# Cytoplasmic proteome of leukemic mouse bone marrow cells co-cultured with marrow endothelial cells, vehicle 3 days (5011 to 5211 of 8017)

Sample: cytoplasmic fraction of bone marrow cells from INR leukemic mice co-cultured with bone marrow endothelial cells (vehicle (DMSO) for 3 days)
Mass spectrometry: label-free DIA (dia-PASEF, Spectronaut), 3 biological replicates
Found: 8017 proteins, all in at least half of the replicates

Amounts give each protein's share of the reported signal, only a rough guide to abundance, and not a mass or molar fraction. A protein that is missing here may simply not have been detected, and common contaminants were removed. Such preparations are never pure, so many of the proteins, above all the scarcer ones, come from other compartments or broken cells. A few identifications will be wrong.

rank	gene	accession	share (ppm)	annotated_in
5011	Ap4s1	Q9WVL1	8.3	Golgi
5012	Mtcl2	E1U8D0	8.3	secreted and cytoplasm
5013	Lrrc8c	Q8R502	8.3	cell membrane and endoplasmic reticulum
5014	Igsf8	Q8R366	8.3	cell membrane
5015	Plgrkt	Q9D3P8	8.3	cell membrane
5016	Nagpa	Q8BJ48	8.3	Golgi
5017	Ttc21b	Q0HA38	8.3	cytoplasm and cytoskeleton
5018	Cst3	P21460	8.3	secreted
5019	Cradd	O88843	8.3	cytoplasm and nucleus
5020	Msl1	Q6PDM1	8.3	nucleus and nucleoplasm
5021	Glrx5	Q80Y14	8.3	mitochondrion
5022	Spcs3	Q6ZWQ7	8.3	endoplasmic reticulum
5023	Nme3	Q9WV85	8.3	mitochondrion and cytoplasm
5024	Znf638	Q61464	8.3	nucleus
5025	Tecr	Q9CY27	8.2	endoplasmic reticulum
5026	Nfkbib	Q60778	8.2	cytoplasm and nucleus
5027	Calcoco1	Q8CGU1	8.2	cytoplasm and nucleus
5028	Phc2	Q9QWH1	8.2	nucleus
5029	Borcs8	Q9D6Y4	8.2	lysosome
5030	Socs6	Q9JLY0	8.2	
5031	Mms22l	B1AUR6	8.2	nucleus and chromosome
5032	Pimreg	Q8BFY7	8.2	nucleus and nucleolus
5033	Bicral	Q8CHH5	8.2	
5034	Spindoc	Q05AH6	8.2	nucleus and chromosome
5035	Ska2	Q9CR46	8.2	cytoplasm and cytoskeleton
5036	Taf1	Q80UV9	8.2	nucleus
5037	Usf2	Q64705	8.2	nucleus
5038	Pi4k2a	Q2TBE6	8.2	Golgi and membrane raft
5039	Ablim1	Q8K4G5	8.2	cytoplasm and cytoskeleton
5040	Noc4l	Q8BHY2	8.2	nucleus and nucleolus
5041	Vkorc1l1	Q6TEK5	8.2	endoplasmic reticulum
5042	Mrps31	Q61733	8.2	mitochondrion
5043	Nipsnap2	O55126	8.2	mitochondrion and cytoplasm
5044	C9orf72	Q6DFW0	8.2	nucleus and cytoplasm
5045	Fam117a	Q7TNF9	8.2	
5046	Wwp1	Q8BZZ3	8.2	cytoplasm and cell membrane
5047	Sesn2	P58043	8.2	cytoplasm
5048	Fdx2	Q9CPW2	8.2	mitochondrion
5049	Lysmd1	Q9D0E3	8.1	
5050	Dffb	O54788	8.1	cytoplasm and nucleus
5051	Rab12	P35283	8.1	recycling endosome membrane and lysosome
5052	Fbh1	Q8K2I9	8.1	nucleus and chromosome
5053	Kif7	B7ZNG0	8.1	cell projection and cilium
5054	Nol7	Q9D7Z3	8.1	nucleus and nucleolus
5055	Hopx	Q8R1H0	8.1	nucleus and cytoplasm
5056	Lyl1	P27792	8.1	nucleus
5057	Wee1	P47810	8.1	nucleus
5058	Lars2	Q8VDC0	8.1	mitochondrion
5059	Acad11	Q80XL6	8.1	peroxisome and mitochondrion
5060	Kif18b	Q6PFD6	8.1	nucleus and cytoplasm
5061	Ndel1	Q9ERR1	8.1	cytoplasm and cytoskeleton
5062	Dcaf15	Q6PFH3	8.1	
5063	Glmp	Q9JHJ3	8.1	lysosome
5064	Paxx	Q8K0Y7	8.1	nucleus and chromosome
5065	Mthfsd	Q3URQ7	8	
5066	Poglut1	Q8BYB9	8	endoplasmic reticulum
5067	Chmp6	P0C0A3	8	endomembrane system and endosome membrane
5068	Fads2	Q9Z0R9	8	endoplasmic reticulum
5069	Sass6	Q80UK7	8	cytoplasm and cytoskeleton
5070	Snx8	Q8CFD4	8	early endosome membrane
5071	Zmym4	A2A791	8	
5072	Prrc2b	Q7TPM1	8	
5073	Axin1	O35625	8	cytoplasm and nucleus
5074	Klhl1	Q9JI74	8	cytoplasm and cytoskeleton
5075	Nek6	Q9ES70	8	cytoplasm and nucleus
5076	Rcn2	Q8BP92	8	endoplasmic reticulum
5077	Phc3	Q8CHP6	8	nucleus
5078	Polr3g	Q6NXY9	8	nucleus and cytoplasm
5079	Yipf4	Q8C407	8	Golgi
5080	Cpsf4	Q8BQZ5	8	nucleus
5081	Trim12a	Q99PQ1	8	cytoplasm
5082	Nfia	Q02780	8	nucleus
5083	Hus1	Q8BQY8	8	nucleus and cytoplasm
5084	Acvrl1	Q61288	8	cell membrane
5085	Uaca	Q8CGB3	7.9	nucleus and cytoplasm
5086	Ifit3	Q64345	7.9	cytoplasm and mitochondrion
5087	Dop1b	Q3UHQ6	7.9	early endosome membrane and Golgi
5088	Cenpk	Q9ESN5	7.9	nucleus and chromosome
5089	Prkx	Q922R0	7.9	cytoplasm and nucleus
5090	Spidr	Q8BGX7	7.9	nucleus
5091	Thumpd2	Q9CZB3	7.9	nucleus
5092	Icoslg	Q9JHJ8	7.9	cell membrane
5093	Wdr75	Q3U821	7.9	nucleus and nucleolus
5094	Rnf41	Q8BH75	7.9	
5095	Gstt3	Q99L20	7.9	cytoplasm
5096	Sav1	Q8VEB2	7.9	nucleus and cytoplasm
5097	Tyk2	Q9R117	7.9	
5098	Grsf1	Q8C5Q4	7.9	mitochondrion
5099	Adpgk	Q8VDL4	7.9	secreted
5100	Stim1	P70302	7.9	cell membrane and endoplasmic reticulum
5101	Scfd2	Q8BTY8	7.9	
5102	Tap2	P36371	7.9	endoplasmic reticulum
5103	H2-Ab1	P14483	7.9	membrane
5104	Rab3d	P35276	7.9	cell membrane
5105	Stoml2	Q99JB2	7.9	cell membrane and mitochondrion
5106	Igfbp7	Q61581	7.9	secreted
5107	Prr5	Q812A5	7.8	
5108	Creld1	Q91XD7	7.8	membrane
5109	Top3a	O70157	7.8	mitochondrion
5110	Pwwp3a	Q6DID5	7.8	nucleus
5111	Wrn	O09053	7.8	nucleus and nucleolus
5112	Ccny	Q8BGU5	7.8	cell membrane
5113	Itga1	Q3V3R4	7.8	membrane
5114	Aptx	Q7TQC5	7.8	nucleus and nucleoplasm
5115	Myo9a	Q8C170	7.8	membrane and cytoplasm
5116	Ndufv1	Q91YT0	7.8	mitochondrion
5117	Cebpz	P53569	7.8	nucleus
5118	Enpp5	Q9EQG7	7.8	secreted and membrane
5119	Ormdl3	Q9CPZ6	7.8	endoplasmic reticulum
5120	Asxl2	Q8BZ32	7.8	nucleus
5121	Fam167b	P17257	7.8	
5122	Ttc7b	E9Q6P5	7.8	cytoplasm and cytosol
5123	Arl14ep	Q8BIX3	7.8	cytoplasm
5124	Scamp2	Q9ERN0	7.8	Golgi and recycling endosome membrane
5125	Cnrip1	Q5M8N0	7.8	
5126	Gtf2h1	Q9DBA9	7.8	nucleus
5127	Wdfy3	Q6VNB8	7.8	nucleus and cytoplasm
5128	Cep41	Q99NF3	7.8	cytoplasm and cytoskeleton
5129	Abhd17b	Q7M759	7.8	cell membrane and recycling endosome membrane
5130	Rnpc3	Q3UZ01	7.8	nucleus
5131	Kif23	E9Q5G3	7.8	nucleus and cytoplasm
5132	Nectin2	P32507	7.8	cell membrane
5133	Trp53i11	Q4QQM4	7.8	membrane
5134	Tceanc2	Q8R2M0	7.8	nucleus
5135	Acadsb	Q9DBL1	7.8	mitochondrion
5136	Ankrd40	Q5SUE8	7.7	
5137	Ifngr1	P15261	7.7	cell membrane
5138	Rab6b	P61294	7.7	Golgi and endoplasmic reticulum
5139	Ccdc174	Q3U155	7.7	nucleus
5140	Sh3rf1	Q69ZI1	7.7	cytoplasm and perinuclear region
5141	Dusp7	Q91Z46	7.7	cytoplasm
5142	Sumf2	Q8BPG6	7.7	endoplasmic reticulum
5143	Apmap	Q9D7N9	7.7	membrane
5144	Rab3a	P63011	7.7	cytoplasm and cytosol
5145	Chka	O54804	7.7	cytoplasm and cytosol
5146	Cyth2	P63034	7.7	cell membrane and cytoplasm
5147	Usf1	Q61069	7.7	nucleus
5148	Nfya	P23708	7.6	nucleus
5149	Cfap410	Q8C6G1	7.6	cell projection and cilium
5150	Jcad	Q5DTX6	7.6	cell junction and adherens junction
5151	Qser1	A0A338P6K9	7.6	chromosome
5152	Atp6ap1	Q9R1Q9	7.6	endoplasmic reticulum and cytoplasmic vesicle
5153	Ddx24	Q9ESV0	7.6	cytoplasm and nucleus
5154	FRRS1	Q8K385	7.6	membrane
5155	Kptn	Q8VCX6	7.6	lysosome and cell projection
5156	Pias4	Q9JM05	7.6	nucleus and pml body
5157	Smc6	Q924W5	7.6	nucleus and chromosome
5158	Usp40	Q8BWR4	7.6	
5159	Pex6	Q99LC9	7.6	cytoplasm and cytosol
5160	Nrp1	P97333	7.6	mitochondrion and cell membrane
5161	L3mbtl3	Q8BLB7	7.6	nucleus
5162	Capn15	Q9JLG8	7.6	
5163	Ccdc85b	Q6PDY0	7.6	nucleus and cytoplasm
5164	Ugcg	O88693	7.6	Golgi
5165	Edrf1	Q6GQV7	7.6	nucleus
5166	Ift57	Q8BXG3	7.6	cell projection and cilium
5167	Mtfr1l	Q9CWE0	7.6	mitochondrion
5168	Tprn	A2AI08	7.6	cell projection and stereocilium
5169	Srf	Q9JM73	7.6	nucleus
5170	Aebp2	Q9Z248	7.6	nucleus
5171	Tusc2	Q9WVF8	7.5	
5172	Coa7	Q921H9	7.5	mitochondrion
5173	Mutyh	Q99P21	7.5	nucleus and mitochondrion
5174	Apba3	O88888	7.5	cytoplasm and perinuclear region
5175	Prepl	Q8C167	7.5	cytoplasm and cytosol
5176	LRWD1	Q8BUI3	7.5	nucleus and chromosome
5177	Gatm	Q9D964	7.5	mitochondrion
5178	Asph	Q8BSY0	7.5	endoplasmic reticulum and sarcoplasmic reticulum membrane
5179	Kif20b	Q80WE4	7.5	nucleus and cytoplasm
5180	Bnip1	Q6QD59	7.5	endoplasmic reticulum and mitochondrion
5181	Arhgap35	Q91YM2	7.5	cytoplasm and cytoskeleton
5182	Man2a1	P27046	7.5	Golgi
5183	Brd9	Q3UQU0	7.5	nucleus
5184	Cpd	O89001	7.5	cell membrane
5185	Ogg1	O08760	7.5	nucleus and nucleoplasm
5186	Osbpl1a	Q91XL9	7.5	late endosome
5187	Fbxo5	Q7TSG3	7.5	nucleus and cytoplasm
5188	Ankle2	Q6P1H6	7.5	endoplasmic reticulum
5189	Selenom	Q8VHC3	7.5	cytoplasm and perinuclear region
5190	Qpctl	Q8BH73	7.5	Golgi
5191	Dgkh	D3YXJ0	7.4	cytoplasm and cell membrane
5192	Col4a2	P08122	7.4	secreted and extracellular space
5193	Kdm6a	O70546	7.4	nucleus
5194	Aldh3a2	P47740	7.4	membrane and microsome membrane
5195	Dennd2d	Q91VV4	7.4	cytoplasm
5196	Nuak2	Q8BZN4	7.4	
5197	Smarca2	Q6DIC0	7.4	nucleus
5198	Sqle	P52019	7.4	microsome membrane and endoplasmic reticulum
5199	Gfod2	Q9CYH5	7.4	secreted and extracellular space
5200	Nek3	Q9R0A5	7.4	cytoplasm and cell projection
5201	Ppp2r3c	Q9JK24	7.4	nucleus and cytoplasm
5202	Snx11	Q91WL6	7.4	cell membrane and endosome
5203	Wdr45b	Q9CR39	7.4	preautophagosomal structure and lysosome
5204	Stard7	Q8R1R3	7.4	mitochondrion
5205	Phka1	P18826	7.4	cell membrane
5206	Erg28	Q9ERY9	7.4	endoplasmic reticulum
5207	Ddx10	Q80Y44	7.4	cytoplasm and nucleus
5208	Zbed4	Q80WQ9	7.4	cytoplasm and nucleus
5209	Slfn8	B1ARD8	7.4	cytoplasm
5210	C5ar1	P30993	7.4	cell membrane and cytoplasmic vesicle
5211	Sufu	Q9Z0P7	7.4	cytoplasm and nucleus